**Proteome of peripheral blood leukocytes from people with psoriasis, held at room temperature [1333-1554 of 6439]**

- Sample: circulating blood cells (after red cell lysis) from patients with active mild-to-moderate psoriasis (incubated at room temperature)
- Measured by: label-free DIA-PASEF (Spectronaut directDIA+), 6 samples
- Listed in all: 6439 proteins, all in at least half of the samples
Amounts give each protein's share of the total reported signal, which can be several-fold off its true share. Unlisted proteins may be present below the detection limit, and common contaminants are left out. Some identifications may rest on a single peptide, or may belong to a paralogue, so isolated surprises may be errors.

| gene name | accession | description | share (ppm) |
| --- | --- | --- | --- |
| WDR44 | Q5JSH3 | WD repeat-containing protein 44 | 72 |
| TRAPPC3 | O43617 | Trafficking protein particle complex subunit 3 | 72 |
| EVL | A0A087WYI2 | Ena/VASP-like protein | 72 |
| RAB24 | Q969Q5 | Ras-related protein Rab-24 | 72 |
| FES | P07332 | Tyrosine-protein kinase Fes/Fps | 72 |
| NQO2 | P16083 | Ribosyldihydronicotinamide dehydrogenase [quinone] | 72 |
| PSMC6 | P62333 | 26S proteasome regulatory subunit 10B | 72 |
| PIP4P2 | Q8N4L2 | Type 2 phosphatidylinositol 4,5-bisphosphate 4-phosphatase | 72 |
| BID | P55957 | BH3-interacting domain death agonist | 72 |
| TFAM | Q00059 | Transcription factor A, mitochondrial | 72 |
| NAA15 | Q9BXJ9 | N-alpha-acetyltransferase 15, NatA auxiliary subunit | 72 |
| DIDO1 | Q9BTC0 | Death-inducer obliterator 1 | 72 |
| TOM1 | O60784 | Target of Myb1 membrane trafficking protein | 72 |
| FH | P07954 | Fumarate hydratase, mitochondrial | 72 |
| HTATIP2 | Q9BUP3 | Protein HTATIP2 | 71 |
| CCDC25 | Q86WR0 | Coiled-coil domain-containing protein 25 | 71 |
| PPP6R1 | Q9UPN7 | Serine/threonine-protein phosphatase 6 regulatory subunit 1 | 71 |
| TMED7 | Q9Y3B3 | Transmembrane emp24 domain-containing protein 7 | 71 |
| PSMD5 | Q16401 | 26S proteasome non-ATPase regulatory subunit 5 | 71 |
| AHSA1 | O95433 | Activator of 90 kDa heat shock protein ATPase homolog 1 | 71 |
| MTA2 | O94776 | Metastasis-associated protein MTA2 | 71 |
| RABIF | P47224 | Guanine nucleotide exchange factor MSS4 | 71 |
| RPS5 | P46782 | Small ribosomal subunit protein uS7 | 71 |
| PCNA | P12004 | Proliferating cell nuclear antigen | 71 |
| DYNLL1 | P63167 | Dynein light chain 1, cytoplasmic | 71 |
| FCGR3B | O75015 | Low affinity immunoglobulin gamma Fc region receptor III-B | 71 |
| EIF3A | Q14152 | Eukaryotic translation initiation factor 3 subunit A | 71 |
| SNRPGP15/SNRPG | A8MWD9 | Putative small nuclear ribonucleoprotein G-like protein 15 | 71 |
| PML | P29590 | Protein PML | 71 |
| IPO7 | O95373 | Importin-7 | 70 |
| CPT1A | P50416 | Carnitine O-palmitoyltransferase 1, liver isoform | 70 |
| FAM114A2 | Q9NRY5 | Protein FAM114A2 | 70 |
| ASL | P04424 | Argininosuccinate lyase | 70 |
| TMED9 | Q9BVK6 | Transmembrane emp24 domain-containing protein 9 | 70 |
| GBP1 | P32455 | Guanylate-binding protein 1 | 70 |
| SYNGR2 | O43760 | Synaptogyrin-2 | 70 |
| EPS15L1 | Q9UBC2 | Epidermal growth factor receptor substrate 15-like 1 | 70 |
| API5 | Q9BZZ5 | Apoptosis inhibitor 5 | 70 |
| PRPS2 | P11908 | Ribose-phosphate pyrophosphokinase 2 | 70 |
| H2AC4/H2AC11/H2AC7/… | P04908 | Histone H2A type 1-B/E | 70 |
| SNRPE | P62304 | Small nuclear ribonucleoprotein E | 70 |
| NUDC | Q9Y266 | Nuclear migration protein nudC | 70 |
| PRG2 | P13727 | Bone marrow proteoglycan | 70 |
| RAB44 | Q7Z6P3 | Ras-related protein Rab-44 | 70 |
| IDH3A | P50213 | Isocitrate dehydrogenase [NAD] subunit alpha, mitochondrial | 69 |
| AGO1 | Q9UL18 | Protein argonaute-1 | 69 |
| RPS4X | P62701 | Small ribosomal subunit protein eS4, X isoform | 69 |
| PPP2R5A | Q15172 | Serine/threonine-protein phosphatase 2A 56 kDa regulatory subunit alpha isoform | 69 |
| PI4KA | P42356 | Phosphatidylinositol 4-kinase alpha | 69 |
| NAP1L1 | B7Z9C2 | Nucleosome assembly protein 1 like 1 | 69 |
| CENPC | Q03188 | Centromere protein C | 69 |
| CPSF6 | Q16630 | Cleavage and polyadenylation specificity factor subunit 6 | 69 |
| USP15 | Q9Y4E8 | Ubiquitin carboxyl-terminal hydrolase 15 | 69 |
| COX6B1 | P14854 | Cytochrome c oxidase subunit 6B1 | 68 |
| PRKCH | P24723 | Protein kinase C eta type | 68 |
| AP2A2 | O94973 | AP-2 complex subunit alpha-2 | 68 |
| KARS1 | Q15046 | Lysine--tRNA ligase | 68 |
| COPZ1 | P61923 | Coatomer subunit zeta-1 | 68 |
| PFDN2 | Q9UHV9 | Prefoldin subunit 2 | 68 |
| CYC1 | P08574 | Cytochrome c1, heme protein, mitochondrial | 68 |
| THRAP3 | Q9Y2W1 | Thyroid hormone receptor-associated protein 3 | 68 |
| SLC25A4 | P12235 | ADP/ATP translocase 1 | 68 |
| MPIG6B | O95866 | Megakaryocyte and platelet inhibitory receptor G6b | 68 |
| PLEKHF1 | Q96S99 | Pleckstrin homology domain-containing family F member 1 | 68 |
| VMA21 | Q3ZAQ7 | Vacuolar ATPase assembly integral membrane protein VMA21 | 68 |
| GP5 | P40197 | Platelet glycoprotein V | 67 |
| GCLM | P48507 | Glutamate--cysteine ligase regulatory subunit | 67 |
| TKFC | Q3LXA3 | Triokinase/FMN cyclase | 67 |
| ATP6AP1 | Q15904 | V-type proton ATPase subunit S1 | 67 |
| ARRB1 | P49407 | Beta-arrestin-1 | 67 |
| UBA7 | P41226 | Ubiquitin-like modifier-activating enzyme 7 | 67 |
| AP1S2 | P56377 | AP-1 complex subunit sigma-2 | 67 |
| RAB43 | Q86YS6 | Ras-related protein Rab-43 | 67 |
| ANO10 | Q9NW15 | Anoctamin-10 | 67 |
| DDX3X | A0A0D9SF53 | RNA helicase | 67 |
| CST7 | O76096 | Cystatin-F | 67 |
| MPST | P25325 | 3-mercaptopyruvate sulfurtransferase | 67 |
| PRPF40A | O75400 | Pre-mRNA-processing factor 40 homolog A | 67 |
| GATD3 | P0DPI2 | Glutamine amidotransferase-like class 1 domain-containing protein 3, mitochondrial | 67 |
| OSTC | Q9NRP0 | Oligosaccharyltransferase complex subunit OSTC | 67 |
| PSMF1 | Q92530 | Proteasome inhibitor PI31 subunit | 67 |
| JPT1 | J3KSH8 | Jupiter microtubule associated homolog 1 | 67 |
| ITGAX | P20702 | Integrin alpha-X | 66 |
| COPS4 | Q9BT78 | COP9 signalosome complex subunit 4 | 66 |
| RPL27 | P61353 | Large ribosomal subunit protein eL27 | 66 |
| AP3D1 | O14617 | AP-3 complex subunit delta-1 | 66 |
| PRPF8 | Q6P2Q9 | Pre-mRNA-processing-splicing factor 8 | 66 |
| ADGRE5 | P48960 | Adhesion G protein-coupled receptor E5 | 66 |
| ABRACL | Q9P1F3 | Costars family protein ABRACL | 66 |
| ECHDC1 | Q9NTX5 | Ethylmalonyl-CoA decarboxylase | 66 |
| ADGRE3 | Q9BY15 | Adhesion G protein-coupled receptor E3 | 66 |
| NDUFV1 | P49821 | NADH dehydrogenase [ubiquinone] flavoprotein 1, mitochondrial | 66 |
| TIMP2 | P16035 | Metalloproteinase inhibitor 2 | 66 |
| RPS20 | P60866 | Small ribosomal subunit protein uS10 | 66 |
| SIRPA | P78324 | Tyrosine-protein phosphatase non-receptor type substrate 1 | 66 |
| PPP2R2A | P63151 | Serine/threonine-protein phosphatase 2A 55 kDa regulatory subunit B alpha isoform | 66 |
| S100A12 | P80511 | Protein S100-A12 | 65 |
| ACOX1 | Q15067 | Peroxisomal acyl-coenzyme A oxidase 1 | 65 |
| TPP1 | O14773 | Tripeptidyl-peptidase 1 | 65 |
| NDUFA9 | Q16795 | NADH dehydrogenase [ubiquinone] 1 alpha subcomplex subunit 9, mitochondrial | 65 |
| PTPN7 | P35236 | Tyrosine-protein phosphatase non-receptor type 7 | 65 |
| REPS2 | Q8NFH8 | RalBP1-associated Eps domain-containing protein 2 | 65 |
| ABRAXAS2 | Q15018 | BRISC complex subunit Abraxas 2 | 65 |
| GAR1 | Q9NY12 | H/ACA ribonucleoprotein complex subunit 1 | 65 |
| TP53I3 | Q53FA7 | Quinone oxidoreductase PIG3 | 65 |
| ERAP1 | Q9NZ08 | Endoplasmic reticulum aminopeptidase 1 | 65 |
| OGT | O15294 | UDP-N-acetylglucosamine--peptide N-acetylglucosaminyltransferase 110 kDa subunit | 65 |
| NARS1 | O43776 | Asparagine--tRNA ligase, cytoplasmic | 65 |
| RPS11 | P62280 | Small ribosomal subunit protein uS17 | 65 |
| GLRX3 | O76003 | Glutaredoxin-3 | 64 |
| PSMB3 | P49720 | Proteasome subunit beta type-3 | 64 |
| RAB3GAP2 | Q9H2M9 | Rab3 GTPase-activating protein non-catalytic subunit | 64 |
| QKI | Q96PU8 | KH domain-containing RNA-binding protein QKI | 64 |
| UBA5 | Q9GZZ9 | Ubiquitin-like modifier-activating enzyme 5 | 64 |
| SUGT1 | Q9Y2Z0 | Protein SGT1 homolog | 64 |
| MT-ATP6 | P00846 | ATP synthase F(0) complex subunit a | 64 |
| PHYKPL | Q8IUZ5 | 5-phosphohydroxy-L-lysine phospho-lyase | 64 |
| STT3A | P46977 | Dolichyl-diphosphooligosaccharide--protein glycosyltransferase subunit STT3A | 64 |
| TCN1 | P20061 | Transcobalamin-1 | 64 |
| SNRPB2 | P08579 | U2 small nuclear ribonucleoprotein B'' | 64 |
| TRIR | Q9BQ61 | Telomerase RNA component interacting RNase | 64 |
| EIF3H | O15372 | Eukaryotic translation initiation factor 3 subunit H | 64 |
| SMARCA5 | O60264 | SWI/SNF-related matrix-associated actin-dependent regulator of chromatin subfamily A member 5 | 64 |
| PFKFB4 | Q16877 | 6-phosphofructo-2-kinase/fructose-2,6-bisphosphatase 4 | 64 |
| DDX46 | Q7L014 | Probable ATP-dependent RNA helicase DDX46 | 64 |
| XPO1 | O14980 | Exportin-1 | 64 |
| ATP5MK | Q96IX5 | ATP synthase F(0) complex subunit k, mitochondrial | 64 |
| COPE | O14579 | Coatomer subunit epsilon | 64 |
| ABHD10 | Q9NUJ1 | Palmitoyl-protein thioesterase ABHD10, mitochondrial | 64 |
| LILRB1 | Q8NHL6 | Leukocyte immunoglobulin-like receptor subfamily B member 1 | 63 |
| CNPY2 | Q9Y2B0 | Protein canopy homolog 2 | 63 |
| TTR | P02766 | Transthyretin | 63 |
| PABPN1 | Q86U42 | Polyadenylate-binding protein 2 | 63 |
| SPCS1 | A0A5F9YFS9 | Signal peptidase complex subunit 1 | 63 |
| EIF2S3 | P41091 | Eukaryotic translation initiation factor 2 subunit 3 | 63 |
| STRN | O43815 | Striatin | 63 |
| LSM2 | Q9Y333 | U6 snRNA-associated Sm-like protein LSm2 | 63 |
| AHCYL2 | Q96HN2 | Adenosylhomocysteinase 3 | 63 |
| ARMT1 | Q9H993 | Damage-control phosphatase ARMT1 | 63 |
| MME | P08473 | Neprilysin | 63 |
| IDE | P14735 | Insulin-degrading enzyme | 63 |
| SRRT | Q9BXP5 | Serrate RNA effector molecule homolog | 63 |
| RRAGA | Q7L523 | Ras-related GTP-binding protein A | 63 |
| RAB38 | P57729 | Ras-related protein Rab-38 | 63 |
| KBTBD4 | Q9NVX7 | Kelch repeat and BTB domain-containing protein 4 | 63 |
| NUTF2 | P61970 | Nuclear transport factor 2 | 63 |
| VWF | P04275 | von Willebrand factor | 63 |
| PGRMC1 | O00264 | Membrane-associated progesterone receptor component 1 | 63 |
| GCLC | P48506 | Glutamate--cysteine ligase catalytic subunit | 63 |
| SNX6 | Q9UNH7 | Sorting nexin-6 | 63 |
| H6PD | O95479 | GDH/6PGL endoplasmic bifunctional protein | 62 |
| EIF3M | Q7L2H7 | Eukaryotic translation initiation factor 3 subunit M | 62 |
| ANKRD44 | A0A2R8Y7Y4 | Ankyrin repeat domain 44 | 62 |
| DNM1L | O00429 | Dynamin-1-like protein | 62 |
| IMPA2 | O14732 | Inositol monophosphatase 2 | 62 |
| WDR11 | Q9BZH6 | WD repeat-containing protein 11 | 62 |
| HLA-A | P04439 | HLA class I histocompatibility antigen, A alpha chain | 62 |
| RASAL3 | Q86YV0 | RAS protein activator like-3 | 62 |
| DOCK11 | Q5JSL3 | Dedicator of cytokinesis protein 11 | 62 |
| NUP93 | Q8N1F7 | Nuclear pore complex protein Nup93 | 62 |
| TCIRG1 | Q13488 | V-type proton ATPase 116 kDa subunit a 3 | 62 |
| NEDD8-MDP1 | E9PL57 | Magnesium-dependent phosphatase 1 | 62 |
| SSRP1 | Q08945 | FACT complex subunit SSRP1 | 62 |
| TIAL1 | Q01085 | Nucleolysin TIAR | 62 |
| PARVB | Q9HBI1 | Beta-parvin | 62 |
| PFKP | Q01813 | ATP-dependent 6-phosphofructokinase, platelet type | 62 |
| PCNP | Q8WW12 | PEST proteolytic signal-containing nuclear protein | 62 |
| SYNE2 | Q8WXH0 | Nesprin-2 | 62 |
| ATP6V0A1 | Q93050 | V-type proton ATPase 116 kDa subunit a 1 | 62 |
| RO60 | P10155 | RNA-binding protein RO60 | 61 |
| PPM1F | P49593 | Protein phosphatase 1F | 61 |
| GBF1 | Q92538 | Golgi-specific brefeldin A-resistance guanine nucleotide exchange factor 1 | 61 |
| LILRA6 | Q6PI73 | Leukocyte immunoglobulin-like receptor subfamily A member 6 | 61 |
| TOR4A | Q9NXH8 | Torsin-4A | 61 |
| UQCRB | P14927 | Cytochrome b-c1 complex subunit 7 | 61 |
| MYL9 | P24844 | Myosin regulatory light polypeptide 9 | 61 |
| GSTM2 | P28161 | Glutathione S-transferase Mu 2 | 61 |
| SSR1 | P43307 | Translocon-associated protein subunit alpha | 61 |
| UQCRC2 | P22695 | Cytochrome b-c1 complex subunit 2, mitochondrial | 61 |
| CARS1 | P49589 | Cysteine--tRNA ligase, cytoplasmic | 61 |
| PTPN1 | P18031 | Tyrosine-protein phosphatase non-receptor type 1 | 61 |
| SUMO2 | P61956 | Small ubiquitin-related modifier 2 | 61 |
| GNB4 | Q9HAV0 | Guanine nucleotide-binding protein subunit beta-4 | 61 |
| DIABLO | Q9NR28 | Diablo IAP-binding mitochondrial protein | 61 |
| FAM120A | Q9NZB2 | Constitutive coactivator of PPAR-gamma-like protein 1 | 61 |
| HLA-B | P01889 | HLA class I histocompatibility antigen, B alpha chain | 61 |
| AGA | P20933 | N(4)-(beta-N-acetylglucosaminyl)-L-asparaginase | 61 |
| MRPL22 | Q9NWU5 | Large ribosomal subunit protein uL22m | 61 |
| DNPEP | Q9ULA0 | Aspartyl aminopeptidase | 61 |
| SIGLEC5 | O15389 | Sialic acid-binding Ig-like lectin 5 | 61 |
| RPL35 | P42766 | Large ribosomal subunit protein uL29 | 61 |
| ACTN2 | P35609 | Alpha-actinin-2 | 60 |
| CLEC12A | Q5QGZ9 | C-type lectin domain family 12 member A | 60 |
| ADA | P00813 | Adenosine deaminase | 60 |
| TNPO3 | Q9Y5L0 | Transportin-3 | 60 |
| AP1G2 | O75843 | AP-1 complex subunit gamma-like 2 | 60 |
| BAG6 | P46379 | Large proline-rich protein BAG6 | 60 |
| CUL3 | Q13618 | Cullin-3 | 60 |
| SFXN1 | Q9H9B4 | Sideroflexin-1 | 60 |
| PSMC4 | P43686 | 26S proteasome regulatory subunit 6B | 60 |
| BRK1 | Q8WUW1 | Protein BRICK1 | 59 |
| SERPINB9 | P50453 | Serpin B9 | 59 |
| DNAJB1 | P25685 | DnaJ homolog subfamily B member 1 | 59 |
| EIF4A2 | Q14240 | Eukaryotic initiation factor 4A-II | 59 |
| MOSPD2 | Q8NHP6 | Motile sperm domain-containing protein 2 | 59 |
| OXCT1 | P55809 | Succinyl-CoA:3-ketoacid coenzyme A transferase 1, mitochondrial | 59 |
| VPS33A | Q96AX1 | Vacuolar protein sorting-associated protein 33A | 59 |
| CMPK1 | P30085 | UMP-CMP kinase | 58 |
| GHITM | Q9H3K2 | Growth hormone-inducible transmembrane protein | 58 |
| PPME1 | Q9Y570 | Protein phosphatase methylesterase 1 | 58 |
| SEC23B | Q15437 | Protein transport protein Sec23B | 58 |
| CHP1 | Q99653 | Calcineurin B homologous protein 1 | 58 |
| MPDU1 | O75352 | Mannose-P-dolichol utilization defect 1 protein | 58 |
| SWAP70 | Q9UH65 | Switch-associated protein 70 | 58 |
| EIF5 | P55010 | Eukaryotic translation initiation factor 5 | 58 |
| CD3G | P09693 | T-cell surface glycoprotein CD3 gamma chain | 58 |
| HARS2 | P49590 | Histidine--tRNA ligase, mitochondrial | 58 |
| TCERG1 | O14776 | Transcription elongation regulator 1 | 58 |
| GLTP | Q9NZD2 | Glycolipid transfer protein | 58 |
| PSMB9 | P28065 | Proteasome subunit beta type-9 | 58 |
| CALU | O43852 | Calumenin | 58 |
| SIPA1 | Q96FS4 | Signal-induced proliferation-associated protein 1 | 58 |